APP2 Aminopeptidase P2, Arabidopsis thaliana [Q8RY11]

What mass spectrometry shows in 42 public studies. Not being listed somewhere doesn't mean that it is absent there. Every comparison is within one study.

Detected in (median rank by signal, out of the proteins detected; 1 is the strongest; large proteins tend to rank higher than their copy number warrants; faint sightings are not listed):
* leaf epidermis  #880 of 3700 (1 study)
* leaf epidermis (Arabidopsis thaliana with Fusarium graminearum)  #1200 of 3600 (1 study)
* leaf  #1100 of 2900 (10 studies, middle half 780 to 1500)
* rosette  #1200 of 3100 (4 studies, 790 to 2000)
* seedling  #1600 of 4700 (15 studies, middle half 1300 to 2200)
* shoot  #2000 of 4400 (5 studies, 1400 to 4000)
* seedling (Arabidopsis thaliana with Actinacidiphila bryophytorum)  #1600 of 2400 (1 study)
* seedling (Arabidopsis thaliana with Actinacidiphila cocklensis)  #1600 of 2400 (1 study)
* whole plant  #2500 of 4800 (4 studies, 2000 to 6000)
* seed  #3300 of 7800 (1 study)

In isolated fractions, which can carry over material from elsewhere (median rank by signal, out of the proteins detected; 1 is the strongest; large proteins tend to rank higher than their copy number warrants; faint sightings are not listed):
* leaf, ammonium sulfate fraction  #210 of 1300 (1 study)
* leaf apoplast, apoplastic fluid  #400 of 1800 (1 study)
* leaf apoplast, apoplastic fluid (Arabidopsis thaliana with Albugo laibachii)  #570 of 2000 (1 study)

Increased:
* cold (5 °C, 7 days) in the dark vs 20 °C at standard light, both with dexamethasone — leaves of hydroponically grown Arabidopsis thaliana Col-0 wild-type plants — 2.4x
* 24 h white light vs 0 h (etiolated) — whole seedlings of Arabidopsis thaliana Col-0 grown 3 days in the dark — 2.7x (n=3)
* 48 h white light vs 0 h (etiolated) — whole seedlings of Arabidopsis thaliana Col-0 grown 3 days in the dark — 4.7x (n=3)
* heterozygous uS10c deletion vs wild type — 3-day-old Arabidopsis thaliana seedlings — 2x (n=3)
* carbon starvation vs control with carbon — Arabidopsis thaliana Col-0 plants — 1.5x (n=4)

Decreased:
* pNHP1 line vs wild type — leaves of 28-day-old Arabidopsis thaliana plants — 1.6x (n=3)
* pNHP2 line vs wild type — leaves of 28-day-old Arabidopsis thaliana plants — 2x (n=3)
* 150 mM NaCl for 2 days vs untreated, in Col-0 — seedlings of Arabidopsis thaliana Col-0 — 1.5x (n=3)
* nitrogen starvation vs control with nitrogen — Arabidopsis thaliana Col-0 plants — 2.2x (n=4)
* nitrogen starvation vs control with nitrogen, in atg5 knockout — Arabidopsis thaliana plants — 2.5x (n=4)
* nitrogen starvation vs control with nitrogen, in atg8 nine-gene mutant — Arabidopsis thaliana plants — 2x (n=4)